Trip12 (E3 ubiquitin-protein ligase TRIP12) in Mus musculus (entries 1 to 185 of 371)

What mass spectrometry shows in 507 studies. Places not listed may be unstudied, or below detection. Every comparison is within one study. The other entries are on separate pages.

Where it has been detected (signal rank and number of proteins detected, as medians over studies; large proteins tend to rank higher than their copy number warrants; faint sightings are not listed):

* neocortex [#42 of 5100 (1 study)]
* MH22a cells [#240 of 6300 (1 study)]
* intestinal epithelial cells [#250 of 7300 (1 study)]
* spermatogonia [#260 of 5900 (2 studies, 240 to 280)]
* embryo head [#350 of 7400 (1 study)]
* ML-1 cells [#400 of 7000 (1 study)]
* activated CD4+ T cells [#330 of 4600 (2 studies, 280 to 370)]
* KP-1 cells [#340 of 3600 (1 study)]
* B16-F10 cells [#480 of 7400 (1 study)]
* triceps brachii muscle [#280 of 2000 (1 study)]
* spermatocytes [#540 of 7000 (1 study)]
* B16 cells [#590 of 5600 (1 study)]
* induced regulatory T cells [#500 of 3800 (1 study)]
* gastruloids [#580 of 5000 (1 study)]
* Th2 cells [#700 of 7200 (2 studies, 340 to 1000)]
* round spermatids [#660 of 6100 (2 studies, 300 to 1000)]
* forearm bone [#670 of 6400 (1 study)]
* embryonic stem cells [#600 of 4900 (26 studies, middle half 440 to 830)]
* dendritic cells [#200 of 560 (1 study)]
* femur [#690 of 6200 (1 study)]
* glomeruli [#910 of 9700 (1 study)]
* pelvis [#740 of 6100 (1 study)]
* spinal cord neural stem cells [#700 of 5400 (1 study)]
* activated B cells [#840 of 7800 (2 studies, 570 to 1100)]
* naive CD4+ T cells [#570 of 3500 (4 studies, 550 to 1100)]
* lymph node T cells [#820 of 7000 (1 study)]
* colon epithelium (Mus musculus with Citrobacter rodentium) [#790 of 6300 (1 study)]
* KPK cells [#610 of 3700 (1 study)]
* spleen B cells [#790 of 5900 (2 studies, 780 to 800)]
* calvaria [#740 of 4600 (1 study)]
* LLC cells [#820 of 5500 (1 study)]
* spinal cord stem cell cultures [#800 of 4900 (1 study)]
* C2C12 cells [#990 of 7200 (1 study)]
* CGR8 cells [#910 of 6000 (1 study)]
* T cells [#920 of 6100 (3 studies, 720 to 2300)]
* MutuDC cells [#960 of 6400 (1 study)]
* naive CD8+ T cells [#840 of 4700 (2 studies, 830 to 860)]
* B cells [#960 of 6000 (3 studies, 130 to 1400)]
* bone marrow inflammatory monocytes [#1000 of 6700 (1 study)]
* retinal progenitor cells [#860 of 4700 (1 study)]
* mini-oocytes [#990 of 6000 (1 study)]
* blood basophils [#800 of 3700 (1 study)]
* posterior presomitic mesoderm [#1100 of 7400 (1 study)]
* anterior presomitic mesoderm [#1100 of 7500 (1 study)]
* fibroblasts [#1100 of 6400 (2 studies, 940 to 1200)]
* heart left ventricle [#960 of 5100 (2 studies, 940 to 980)]
* blastocyst [#890 of 4300 (4 studies, 470 to 1600)]
* reticulocytes [#690 of 2500 (1 study)]
* liver endothelial cells [#890 of 4100 (1 study)]
* muscle satellite cells [#740 of 2700 (1 study)]
* head [#1100 of 5800 (1 study)]
* Th17 cells [#980 of 4600 (2 studies, 140 to 1800)]
* blood progenitor cells [#1300 of 8300 (1 study)]
* pluripotent stem cells [#1200 of 7000 (1 study)]
* somites [#1300 of 7500 (1 study)]
* natural killer cells [#1000 of 4600 (1 study)]
* cytotoxic T cells [#1200 of 6600 (5 studies, 1100 to 1500)]
* embryo [#1100 of 5400 (2 studies, 1000 to 1200)]
* GT1-7 cells [#990 of 4200 (1 study)]
* colon epithelial cells [#1200 of 5800 (4 studies, 590 to 2100)]
* Pfa1 embryonic fibroblasts [#680 of 1900 (1 study)]
* late 1-cell embryo [#1100 of 5200 (2 studies, 1000 to 1200)]
* cortical neurons (Mus musculus with West Nile virus) [#1100 of 4800 (1 study)]
* late 2-cell embryo [#1100 of 5200 (2 studies, 1100 to 1200)]
* bone marrow pro/pre-B cells [#1000 of 4200 (1 study)]
* E0771 cells [#1300 of 6000 (1 study)]
* preCFU-E bone marrow progenitors [#1100 of 4400 (1 study)]
* NSC-34 cells [#1300 of 6300 (1 study)]
* testis [#1300 of 5500 (8 studies, middle half 690 to 1400)]
* Ba/F3 cells [#1200 of 4900 (3 studies, 710 to 2100)]
* MIN6 cells [#1300 of 5600 (2 studies, 570 to 2000)]
* AML cells [#1300 of 5600 (1 study)]
* cortical astrocytes [#1400 of 6500 (1 study)]
* CD4+ T cells [#1400 of 6600 (8 studies, middle half 960 to 2400)]
* MII oocytes [#1300 of 5200 (3 studies, 1100 to 1400)]
* neural stem cells [#1100 of 4000 (3 studies, 1100 to 1300)]
* pericytes [#1300 of 5000 (1 study)]
* LM3 cells [#1400 of 5800 (1 study)]
* muscle stem cells [#1400 of 5900 (2 studies, 820 to 1900)]
* bEnd.3 cells [#1300 of 5300 (2 studies, 970 to 1700)]
* preMegE bone marrow progenitors [#1200 of 4200 (1 study)]
* spleen [#1600 of 7000 (10 studies, middle half 1200 to 2200)]
* CD8+ T cells [#1500 of 6600 (13 studies, middle half 1000 to 2300)]
* lung tumor [#1400 of 5000 (2 studies, 1100 to 1600)]
* primary myoblasts [#1400 of 5000 (2 studies, 910 to 1900)]
* immortalized macrophages [#1100 of 3400 (2 studies, 1100 to 1200)]
* 1-cell embryo [#980 of 2500 (1 study)]
* 2-cell embryo [#950 of 2200 (1 study)]
* preosteoclasts [#1500 of 5600 (1 study)]
* ileum [#1300 of 3800 (2 studies, 810 to 1700)]
* podocytes [#1500 of 5500 (2 studies, 1100 to 2000)]
* 4-cell embryo [#1200 of 3600 (2 studies, 1000 to 1400)]
* hippocampal neurons [#1800 of 7300 (2 studies, 1500 to 2000)]
* marginal zone B cells [#1500 of 4900 (1 study)]
* splenic marginal zone B cells [#1500 of 4900 (1 study)]
* nucleus accumbens [#1600 of 5400 (1 study)]
* spinal cord macrophages [#1900 of 8400 (1 study)]
* BV-2 cells [#1700 of 6100 (4 studies, 1200 to 3300)]
* forebrain [#1900 of 7600 (1 study)]
* diaphragm [#1700 of 6100 (1 study)]
* Neuro-2a cells [#1800 of 6900 (3 studies, 1100 to 3000)]
* full-grown oocytes [#1200 of 3200 (2 studies, 1100 to 1300)]
* lung fibroblasts [#1800 of 7100 (1 study)]
* lineage-negative bone marrow cells [#1400 of 4000 (1 study)]
* N9 microglia [#1700 of 6300 (1 study)]
* splenic CD4+ T cells [#900 of 1700 (1 study)]
* cortical neurons [#1700 of 5800 (6 studies, 740 to 3800)]
* alveolar macrophages [#1400 of 4000 (1 study)]
* cortical GFP-negative cells [#1400 of 3900 (2 studies)]
* Pfa1 cells [#1500 of 4100 (1 study)]
* bone marrow monocytes [#1500 of 4100 (1 study)]
* 8-cell embryo [#1500 of 3900 (2 studies, 1200 to 1800)]
* hepatoma cells [#2200 of 8600 (1 study)]
* pre-B cells [#1300 of 3100 (1 study)]
* MEF cells [#1700 of 5100 (1 study)]
* oocytes [#1500 of 3600 (4 studies, 1200 to 1900)]
* glomerular endothelial cells [#1500 of 4000 (1 study)]
* AML12 cells [#1600 of 4100 (3 studies, 1400 to 1900)]
* distal colon [#1900 of 6000 (1 study)]
* pancreatic epithelial cells [#1800 of 5400 (1 study)]
* intestinal crypts [#1500 of 3800 (2 studies, 1100 to 2000)]
* leukemia stem cells [#2000 of 6100 (2 studies, 1400 to 2500)]
* proximal colon [#2000 of 5900 (1 study)]
* iKras PDAC cells [#1800 of 5100 (1 study)]
* peritoneal exudate cells [#1800 of 4700 (1 study)]
* oocytes and preimplantation embryos [#1300 of 2600 (1 study)]
* macrophages [#1900 of 5500 (2 studies, 1900 to 2000)]
* J774A.1 cells [#2000 of 5900 (1 study)]
* osteoclasts [#1500 of 3400 (1 study)]
* mesangial cells [#1500 of 3500 (1 study)]
* peritoneal mast cells [#1800 of 4700 (1 study)]
* T-cell blasts [#1700 of 4100 (1 study)]
* tenocytes [#2100 of 6200 (1 study)]
* lung tumor-derived cells [#1200 of 2000 (1 study)]
* BMA3.1A7 cells [#2000 of 5500 (1 study)]
* inhibitory forebrain neurons [#1700 of 3800 (1 study)]
* cardiac outflow tract [#2200 of 6200 (1 study)]
* mast cells [#2200 of 6600 (1 study)]
* cardiac endothelial cells [#1300 of 2100 (1 study)]
* neural retina [#2200 of 6200 (2 studies, 2000 to 2300)]
* lens [#1500 of 3100 (2 studies, 1400 to 1700)]
* liver sinusoidal endothelial cells [#2200 of 6500 (1 study)]
* primary neurons [#2700 of 9200 (1 study)]
* embryonic fibroblasts [#2200 of 5900 (22 studies, middle half 1300 to 2400)]
* thymus [#2500 of 7900 (2 studies, 2400 to 2600)]
* bone marrow-derived macrophages [#2200 of 6100 (9 studies, middle half 1800 to 2400)]
* microglia [#2200 of 6000 (9 studies, middle half 1800 to 2900)]
* Hepa 1-6 cells [#2500 of 7800 (1 study)]
* thalamus [#2700 of 8800 (1 study)]
* colon [#2600 of 8200 (4 studies, 1700 to 3900)]
* midbrain [#2100 of 5100 (1 study)]
* bone marrow [#2300 of 6200 (3 studies, 1800 to 2800)]
* brain endothelial cells [#2200 of 5500 (3 studies, 1900 to 3100)]
* activated splenocytes [#2100 of 5000 (1 study)]
* retina [#2100 of 4800 (7 studies, 870 to 3900)]
* RIL-175 cells [#1300 of 1900 (1 study)]
* kidney glomerulus [#2800 of 8800 (1 study)]
* C2C12 myotubes [#1900 of 3800 (3 studies, 1800 to 2500)]
* lung neutrophils [#1900 of 4000 (2 studies, 1800 to 2000)]
* cortical cultures [#2000 of 4200 (1 study)]
* Y1 cells [#1800 of 3400 (1 study)]
* gastric epithelial cells [#2000 of 4400 (1 study)]
* striatum [#2600 of 7200 (4 studies, 1600 to 3700)]
* immortalized bone marrow-derived macrophages [#2100 of 4800 (4 studies, 950 to 2600)]
* tendon [#1500 of 2300 (1 study)]
* blood myeloid cells [#2400 of 6000 (1 study)]
* Hoxb8-derived neutrophils [#1900 of 3900 (1 study)]
* skeletal muscle [#2300 of 5600 (4 studies, 1600 to 3000)]
* hepatocytes [#2600 of 7100 (2 studies, 1700 to 3600)]
* lung [#2600 of 6600 (11 studies, middle half 1800 to 3200)]
* Hoxb8 progenitor cells [#2200 of 4800 (1 study)]
* tail tendon [#1500 of 2300 (1 study)]
* glomerulus [#2300 of 5100 (4 studies, 1900 to 3600)]
* heart [#2200 of 4800 (9 studies, middle half 1800 to 2700)]
* pancreatic islets [#2700 of 7200 (4 studies, 2100 to 3500)]
* IMG microglial cells [#2900 of 7700 (2 studies, 2500 to 3200)]
* γδT17 cells [#2500 of 6100 (1 study)]
* visceral adipose tissue [#3100 of 8700 (1 study)]
* intestinal organoids [#2400 of 5300 (2 studies, 1900 to 2900)]
* spinal cord [#2400 of 5400 (2 studies, 850 to 4000)]
* kidney [#2500 of 5800 (18 studies, middle half 1600 to 3100)]
* RAW264.7 cells [#2400 of 5300 (3 studies, 1800 to 2500)]
* bone marrow-derived dendritic cells [#1800 of 2900 (2 studies, 1700 to 1900)]
* bone marrow neutrophils [#2100 of 4000 (3 studies, 1500 to 2200)]
* olfactory bulb [#2400 of 5200 (2 studies, 1900 to 3000)]